## Homo sapiens PIAS4 (E3 SUMO-protein ligase PIAS4)

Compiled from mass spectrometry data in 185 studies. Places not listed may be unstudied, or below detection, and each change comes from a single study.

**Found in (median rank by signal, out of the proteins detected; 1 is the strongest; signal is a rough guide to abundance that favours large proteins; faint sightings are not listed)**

NCI-H2030 cells  no. 160 of 6200 (1 study)
SK-MEL-2 cells  no. 240 of 6600 (1 study)
glioma stem cells  no. 590 of 8500 (2 studies, 120 to 1100)
LPS141 cells  no. 520 of 6600 (1 study)
H460 cells  no. 760 of 6500 (1 study)
H441 cells  no. 1000 of 7600 (1 study)
liver metastasis  no. 1400 of 7000 (1 study)
melanoma cells  no. 1500 of 7400 (1 study)
Merkel cell carcinoma xenograft tumor (Homo sapiens with Mus musculus)  no. 2400 of 11000 (1 study)
trophectoderm-like cells  no. 2500 of 8600 (1 study)
T-REx-293 cells  no. 2700 of 8900 (1 study)
iPSC-derived macrophages  no. 2800 of 9100 (1 study)
K562 cells  no. 2500 of 7300 (8 studies, middle half 1500 to 3900)
QBI-293 cells  no. 2500 of 7000 (1 study)
neural stem cells  no. 2700 of 8400 (2 studies, 2000 to 3500)
hESC-derived organoids  no. 2600 of 7200 (1 study)
A2780 cells  no. 2700 of 7600 (2 studies, 850 to 4600)
Flp-In T-REx 293 cells  no. 2900 of 8300 (1 study)
OV81.2 cells  no. 2800 of 7200 (1 study)
cancer cell lines  no. 2800 of 7300 (1 study)
iPSC-derived neurons  no. 2800 of 7400 (4 studies, 160 to 3300)
HEK293 Flp-In cells  no. 3100 of 8400 (1 study)
Flp-In 293 cells  no. 3000 of 7700 (1 study)
AC16 cells  no. 2800 of 6500 (2 studies, 1000 to 4500)
PSN1 cells  no. 3300 of 8900 (1 study)
cultured cancer cells  no. 3300 of 8300 (1 study)
peripheral blood leukemia cells  no. 2700 of 5500 (1 study)
breast  no. 3200 of 7300 (1 study)
MM.1S cells  no. 2700 of 5400 (3 studies, 2500 to 4300)
pluripotent stem cells  no. 2800 of 5600 (1 study)
embryoid bodies  no. 3700 of 9500 (1 study)
peripheral blood AML blasts  no. 2900 of 5500 (1 study)
SW480 cells  no. 3300 of 7500 (2 studies, 520 to 6200)
blastocyst  no. 3000 of 5800 (1 study)
HAP1 cells  no. 3400 of 7400 (6 studies, 690 to 4900)
brain  no. 3300 of 6300 (1 study)
cardiac organoids  no. 3400 of 6600 (1 study)
OPM-2 cells  no. 3900 of 8100 (1 study)
renal proximal tubular epithelial cells (Homo sapiens with BK polyomavirus)  no. 3800 of 7500 (1 study)
T47D cells  no. 3400 of 5900 (1 study)
EBC-1 cells  no. 3700 of 7100 (1 study)
SH-SY5Y cells  no. 4100 of 8400 (4 studies, 2300 to 6700)
D283 Med cells  no. 4400 of 9600 (1 study)
NALM-6 cells  no. 4000 of 8100 (1 study)
renal proximal tubular epithelial cells  no. 3900 of 7500 (1 study)
HepG2 cells  no. 4100 of 8200 (4 studies, 2700 to 5800)
LP-1 cells  no. 4100 of 8100 (1 study)
A375 cells  no. 4200 of 8500 (2 studies, 2800 to 5500)
PANC-1 cells  no. 4200 of 8400 (1 study)
HEK293 cells  no. 4000 of 7700 (12 studies, middle half 2700 to 4700)
293T cells  no. 4000 of 7600 (1 study)
293T cells (Homo sapiens with Severe acute respiratory syndrome coronavirus 2)  no. 4100 of 7600 (1 study)
SK-N-BE(2) cells  no. 4100 of 7600 (1 study)
urothelial cells (Homo sapiens with BK polyomavirus)  no. 4100 of 7500 (1 study)
embryonic stem cells  no. 4300 of 8100 (4 studies, 3700 to 5400)
Huh7 cells (Homo sapiens with Severe acute respiratory syndrome coronavirus 2)  no. 4200 of 7600 (1 study)
Jurkat cells  no. 4300 of 7600 (4 studies, 3900 to 5600)
induced pluripotent stem cells  no. 4300 of 7900 (12 studies, middle half 4000 to 4600)
HFFF-TERT fibroblasts (Homo sapiens with Human betaherpesvirus 5)  no. 4400 of 7800 (1 study)
HCT116 cells  no. 4600 of 8700 (5 studies, 310 to 5400)
urothelial cells  no. 4300 of 7500 (1 study)
OCI-Ly1 cells  no. 4500 of 7900 (1 study)
lentoid bodies  no. 4700 of 8700 (1 study)
lymphoma cell lines  no. 4900 of 9100 (1 study)
GP2d cells  no. 4200 of 6700 (1 study)
22Rv1 cells  no. 4300 of 7000 (2 studies, 3800 to 4800)
1321N1 cells  no. 5400 of 11000 (1 study)
MV4-11 cells  no. 4800 of 8400 (2 studies, 4200 to 5400)
MCF-7 cells  no. 4500 of 7300 (9 studies, middle half 4200 to 4500)
OV231 cells  no. 4500 of 7200 (1 study)
iPSC-derived cardiomyocytes  no. 4300 of 6500 (3 studies, 950 to 4500)
LS180 cells  no. 5500 of 11000 (1 study)
HEK293T cells  no. 4500 of 7300 (9 studies, middle half 4300 to 5200)
HL-60 cells  no. 4100 of 5900 (1 study)
SEM cells  no. 4800 of 8100 (1 study)
JJN-3 cells  no. 5000 of 8400 (1 study)
BT-20 cells  no. 4900 of 8100 (1 study)
Huh7 cells  no. 5000 of 8700 (4 studies, 4200 to 5900)
KM12C cells  no. 4400 of 6800 (1 study)
T-ALL cells  no. 4700 of 7500 (1 study)
fibroblasts (Homo sapiens with Human betaherpesvirus 5)  no. 4500 of 6900 (1 study)
CD8+ CAR-T cells  no. 4400 of 6400 (1 study)
THP-1 macrophages  no. 4600 of 7100 (1 study)
induced neurons  no. 5000 of 8100 (2 studies, 3400 to 6500)
U2OS cells  no. 4800 of 7400 (3 studies, 3500 to 6900)
OVCAR-3 cells  no. 4800 of 7300 (1 study)
GAMG cells  no. 4500 of 6600 (1 study)
NCI-H929 cells  no. 5100 of 8500 (1 study)
COR-L24 cells  no. 5200 of 8500 (1 study)
THP-1 cells  no. 4700 of 7100 (1 study)
LM2 cells  no. 4800 of 7100 (1 study)
SK-MEL-28 cells  no. 5900 of 11000 (1 study)
NCI-H660 cells  no. 5500 of 9500 (1 study)
prostate cancer cells  no. 5700 of 9600 (1 study)
MDA-MB-468 cells  no. 6100 of 11000 (1 study)
RC-K8 cells  no. 5200 of 7800 (1 study)
HT-1080 cells  no. 5500 of 8900 (1 study)
HMC3 cells  no. 5300 of 8200 (1 study)
U937 cells  no. 5000 of 7300 (1 study)
RKO cells  no. 5000 of 7300 (1 study)
foreskin fibroblasts  no. 5900 of 9000 (1 study)
MIA PaCa-2 cells  no. 5800 of 8600 (1 study)
HUVEC  no. 5900 of 8500 (1 study)

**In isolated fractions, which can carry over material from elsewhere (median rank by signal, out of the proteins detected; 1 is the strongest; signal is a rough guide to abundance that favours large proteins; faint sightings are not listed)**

angular gyrus, sarkosyl-insoluble fraction  no. 970 of 4000 (1 study)

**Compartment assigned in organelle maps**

nucleus  NCI-H1568 cells, NCI-H1975 cells, NCI-H2009 cells, HEK293 cells
nucleosol  HCC827 cells, MCF7 cells, NCI-H322 cells

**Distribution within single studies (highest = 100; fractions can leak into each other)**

LCC2 cells 100, MCF7 cells 91, SK-BR-3 cells 71, HCC1187 cells 58, down to HCC70 cells 47
CAL-51 cells 100, MCF7 cells 73, BT-20 cells 68, HCC1419 cells 59, down to MDA-MB-157 cells 43
MDA-MB-453 cells 100, HCC2157 cells 83, HCC1599 cells 62, SUM185PE cells 61, down to HCC1937 cells 47
PLC/PRF/5 cells 100, Hep3B cells 87, HuH-1 cells 85, HLF cells 54, down to SNU-182 cells 2
PLC/PRF/5 cells 100, Hep3B cells 88, HuH-1 cells 86, HLF cells 54, down to SNU-182 cells 2
fractions of neural stem cells: nucleus 100, whole 47, cytosol 33
NOMO-1 cells 100, K562 cells 64, MOLM-16 cells 46

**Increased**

MLN4924 (2 µM, 24 h) vs DMSO — human HEK293T cells — 1.7-fold (n=3)
chronic heat stress 39 °C for 1 day vs 37 °C, wild type — human HEK293T cells — 1.5-fold (n=3)
day 1 vs day 0 of neuronal differentiation — H9 human embryonic stem cells differentiating into induced neurons by NGN2 induction — 1.5-fold (n=2)
day 2 vs day 0 of neuronal differentiation — H9 human embryonic stem cells differentiating into induced neurons by NGN2 induction — 1.5-fold (n=2)
day 10 vs day 0 of neuronal differentiation — H9 human embryonic stem cells differentiating into induced neurons by NGN2 induction — 1.3-fold (n=2)
day 12 vs day 0 of neuronal differentiation — H9 human embryonic stem cells differentiating into induced neurons by NGN2 induction — 1.4-fold (n=2)
MALAT1 knockdown vs negative control — human LM3 hepatocellular carcinoma cells — 1.9-fold (n=3)
large cell neuroendocrine carcinoma vs adenocarcinoma — early-stage non-small cell lung cancer tumours — 1.5-fold (n=10)
JNJ-64619178 plus indisulam (96 h) vs DMSO — human PSN1 pancreatic cancer cells — 1.5-fold (n=8)
differentiated vs undifferentiated, wild type — human SH-SY5Y neuroblastoma cells — 2.4-fold (n=3)
VZV infection (48 h) vs uninfected — human SK-N-BE2 neuroblastoma cells — 1.7-fold (n=12)
olaparib vs DMSO, both ARH3 knockout with 90 min H2O2 — chromatin fraction of human U2OS ARH3 knockout cells — 2-fold (n=4)

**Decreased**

bleomycin (60 ug/mL, 72 h) vs DMSO control — human A549 lung adenocarcinoma cells — 1.5-fold (n=5)
CHIR99021 vs untreated — concentrated conditioned medium of human bone marrow-derived multipotent stromal cells cultured in serum-free medium — 4.2-fold (n=4)
CHIR99021 plus IFN-gamma vs untreated — concentrated conditioned medium of human bone marrow-derived multipotent stromal cells cultured in serum-free medium — 3.2-fold (n=4)
cortical organoids (IDMA medium) vs undifferentiated iPSCs — 10-week cortical organoids differentiated from human induced pluripotent stem cells vs human induced pluripotent stem cells (UCLiOO017-A-1 line) — quantified only in iPSC (n=3)
covalent PIN1 inhibitor CL41 vs DMSO — cultured human cells — 1.3-fold (n=2)
Torin vs DMSO — cultured human cells (FamC set) — 1.3-fold (n=4)
embryoid body differentiation vs undifferentiated stem cells — embryoid bodies differentiated from human H9 embryonic stem cells vs human H9 embryonic stem cells — 1.3-fold (n=3)
embryoid body differentiation vs undifferentiated stem cells — embryoid bodies differentiated from human HS980 embryonic stem cells vs human HS980 embryonic stem cells — 1.3-fold (n=3)
BI03058451 (1 µM, 24 h) vs DMSO — human HEK293 cells — 1.7-fold (n=3)
cycloheximide (100 µg/ml, 24 h) vs DMSO — human HEK293 cells — 1.6-fold (n=3)
CC-885 (1 µM, 24 h) vs DMSO — human HEK293 cells — 1.6-fold (n=3)
doxycycline-induced SPG7 E409Q vs uninduced (DMSO) — human HEK cells with inducible His-tagged SPG7 — 1.8-fold (n=5)
DMAC1 knockout vs wild type — human HEK293T cells — 2.3-fold (n=3)
PHD2 and GSTP1 double knockout vs control — human HT29 colorectal cancer cells — 1.6-fold (n=3)
replicative senescent vs proliferative — NP-40-insoluble fraction of human IMR90 lung fibroblasts — 1.6-fold (n=4)
Inflachromene (5 days) vs untreated — proliferative early-passage human IMR90 lung fibroblasts — 2.4-fold (n=3)
replicative senescence vs proliferative cells — human IMR90 lung fibroblasts — 1.5-fold (n=4)
induced hepatocytes vs iPSCs, both control — induced hepatocytes differentiated from human iPSCs in culture vs human induced pluripotent stem cells — 4.1-fold (n=5)
9 days of differentiation vs undifferentiated iPSCs — human iPSC-derived NGN2-induced glial-free excitatory neurons (igNeurons) differentiated from iPSCs — 2.3-fold (n=3)
day 40 neurons vs undifferentiated iPSCs — human iPSC-derived NGN2-induced glial-free excitatory neurons (igNeurons) differentiated from iPSCs — quantified only in iPSC day 0 (n=3)
day 7 of neuronal induction vs undifferentiated iPSCs — human iPSC-derived cells carrying doxycycline-inducible NGN2, cultured feeder-free — 2.3-fold (n=3)
day 14 of neuronal induction vs undifferentiated iPSCs — human iPSC-derived cells carrying doxycycline-inducible NGN2, cultured feeder-free — 1.7-fold (n=3)
day 60 vs day 5 of maturation, wild type — human iPSC-derived cardiomyocytes — 4-fold (n=3)
day 60 vs day 5 of maturation, cTnC D65A mutant — human iPSC-derived cardiomyocytes — 2.5-fold (n=3)
day 17 of differentiation vs day 0 — human induced pluripotent stem cells differentiated into keratinocytes in culture — 1.9-fold (n=5)
day 10 of neuronal differentiation vs undifferentiated iPSCs — human KOLF2.1J iPSCs differentiated into neurons in culture — 2-fold (n=5)
day 14 of neuronal differentiation vs undifferentiated iPSCs — human KOLF2.1J iPSCs differentiated into neurons in culture — 2.2-fold (n=5)
day 21 of neuronal differentiation vs undifferentiated iPSCs — human KOLF2.1J iPSCs differentiated into neurons in culture — 2.1-fold (n=5)
day 28 of neuronal differentiation vs undifferentiated iPSCs — human KOLF2.1J iPSCs differentiated into neurons in culture — 2.3-fold (n=5)
HSV-1 (MOI 0.1, 5 days) vs mock infection — human iPSC-derived (KOLF2.1J) neurons differentiated for 21 days — 2.4-fold (n=3)
heat shock (0 h recovery) vs mock shock — NP-40-soluble proteins of human K562 cells — 2-fold (n=3)
heat shock (1 h recovery) vs mock shock — NP-40-soluble proteins of human K562 cells — 1.7-fold (n=3)
heat shock (2 h recovery) vs mock shock — NP-40-soluble proteins of human K562 cells — 1.5-fold (n=3)
compound T (48 h) vs DMSO — human LNCaP cells — 4.5-fold (n=3)
STARD7 shRNA knockdown vs control shRNA — human MCF7 breast cancer cells — 2-fold (n=3)
wild-type CXCR4 overexpression vs control — human MDA-MB-231 breast cancer cells — 45-fold (n=3)
E14 (1 µM, 18 h) vs DMSO — human MM.1S multiple myeloma cells — 2-fold (n=4)
IFN-γ (48 h) vs no IFN-γ, both with PTP4A1 siRNA — human NCI-H1944 lung adenocarcinoma cells — 1.3-fold (n=3)
day 59 duct-like organoids vs day 13 pancreatic progenitors — pancreatic cells differentiated in vitro from human embryonic stem cell line HUES8 — 1.5-fold (n=3)
5 uM brequinar (7 days) vs DMSO — human PaTu-8902 pancreatic cancer cells — 1.7-fold (n=3)
compound T (48 h) vs DMSO — human PC3 cells — 3.6-fold (n=3)
day 3 vs day 0 of neuronal induction, 2D culture — human ReNcell neural stem cells differentiated into neurons — 1.8-fold (n=2)
day 8 vs day 0 of neuronal induction, 2D culture — human ReNcell neural stem cells differentiated into neurons — 2.3-fold (n=2)
day 18 vs day 0 of neuronal induction, 2D culture — human ReNcell neural stem cells differentiated into neurons — 2.4-fold (n=2)
day 3 vs day 0 of neuronal induction, 3D culture — human ReNcell neural stem cells differentiated into neurons — 2-fold (n=2); this study has 2 more such comparisons
differentiation for 10 days vs undifferentiated, wild type — human SH-SY5Y neuroblastoma cells — 2.2-fold (n=3)
MVA infection (4 h) vs mock-infected (4 h) — PMA-differentiated human THP-1 macrophages — 1.9-fold (n=2)
MVA infection (12 h) vs mock-infected (12 h) — PMA-differentiated human THP-1 macrophages — 3.5-fold (n=2)
MVA infection with cytosine arabinoside (12 h) vs mock-infected (12 h) — PMA-differentiated human THP-1 macrophages — 4.2-fold (n=2)
heat-inactivated MVA (12 h) vs mock-infected (12 h) — PMA-differentiated human THP-1 macrophages — 1.5-fold (n=2)
Nutlin-3a (24 h) vs DMSO, in parental cells — human U2OS osteosarcoma cells — 1.8-fold (n=10)

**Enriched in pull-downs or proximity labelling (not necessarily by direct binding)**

MAFG miniTurbo pull-down (DMSO) vs NLS-miniTurbo control — streptavidin pull-downs of biotinylated proteins from human HEK293T cells expressing miniTurbo fusions — 24-fold (n=2)
ZNF746 miniTurbo pull-down (DMSO) vs NLS-miniTurbo control — streptavidin pull-downs of biotinylated proteins from human HEK293T cells expressing miniTurbo fusions — 6.5-fold (n=3)
C/EBPα p30-BirA vs BirA alone — neutravidin pull-downs of biotinylated proteins from human NB4 cells expressing BirA ligase — 2.6-fold (n=4)
RNF4-TULIP2 pull-down vs RNF4-TULIP2-ΔGG pull-down — Ni-NTA pull-downs of RNF4-TULIP2 constructs from human U2OS cells — quantified only in RNF4-TULIP2 (n=2)
TurboID-PML wild type vs TurboID alone — streptavidin pull-downs from human U2OS cell lines stably expressing TurboID constructs — quantified only in PML WT (n=3)
TurboID-PML wild type vs TurboID alone, both with arsenic trioxide — streptavidin pull-downs from human U2OS cell lines stably expressing TurboID constructs — quantified only in PML WT ATO (n=3)
YFP-PML pull-down vs wild-type control pull-down, both treated with 1 uM arsenic for 2 h — anti-GFP nanobody pull-downs from nuclear extracts of human U2OS cells — 9.9-fold (n=4)
TRF2 ChIP vs IgG ChIP — anti-telomere-factor ChIP pull-downs of crosslinked chromatin from human U2OS cells — quantified only in TRF2 ChIP (n=4)
ZBTB48 ChIP vs IgG ChIP — anti-telomere-factor ChIP pull-downs of crosslinked chromatin from human U2OS cells — quantified only in ZBTB48 ChIP (n=4)
TRF2 ChIP vs IgG ChIP — anti-TRF2 ChIP from crosslinked human U2OS cells vs anti-IgG ChIP from crosslinked human U2OS cells — quantified only in TRF2 ChIP (n=4)

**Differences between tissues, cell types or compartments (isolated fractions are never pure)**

foreskin fibroblasts vs H9 embryonic stem cells — Homo sapiens — 1.7-fold lower (n=3)
foreskin fibroblasts vs HS980 embryonic stem cells — Homo sapiens — 1.7-fold lower (n=3)
nuclear fraction vs cytoplasmic fraction — Homo sapiens HEK293F cells — 5.9-fold higher (n=4)
nucleus vs whole cell input — human neural stem cells — 2.1-fold higher (n=4)
nucleus vs cytosol — human neural stem cells — 3-fold higher (n=4)

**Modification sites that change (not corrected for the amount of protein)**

K300 acetylation (Q8N2W9): MS-275 (3 µM, 24 h) vs untreated — human HAP1 cells — 1.5-fold higher (n=3)